**Rattus norvegicus Rbm15b Putative RNA-binding protein 15B**

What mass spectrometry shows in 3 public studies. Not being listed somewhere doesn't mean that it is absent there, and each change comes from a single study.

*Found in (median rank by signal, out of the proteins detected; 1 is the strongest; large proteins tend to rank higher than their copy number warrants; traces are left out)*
- INS-1E cells  rank 2000 of 10000 (1 study)
- oligodendrocyte precursor cells  rank 2400 of 3400 (1 study)

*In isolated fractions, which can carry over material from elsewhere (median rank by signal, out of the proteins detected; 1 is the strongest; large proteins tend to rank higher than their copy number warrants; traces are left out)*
- INS-1E cells, nucleus  rank 320 of 9300 (1 study)
- INS-1E cells, membranes  rank 2200 of 9300 (1 study)

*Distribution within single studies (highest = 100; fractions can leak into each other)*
- fractions of INS-1E cells: nucleus 100, whole 8, membranes 7

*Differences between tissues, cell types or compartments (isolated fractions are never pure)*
- nucleus vs total lysate, in Rattus norvegicus INS-1E cells: 12x higher (n=3)

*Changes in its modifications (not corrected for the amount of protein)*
- T529 phosphorylation (D3ZHD6): myocardial hypertrophy and fibrosis model vs control, in rat cardiac cells in an in vitro model of myocardial hypertrophy and fibrosis: 1.6x higher (n=3)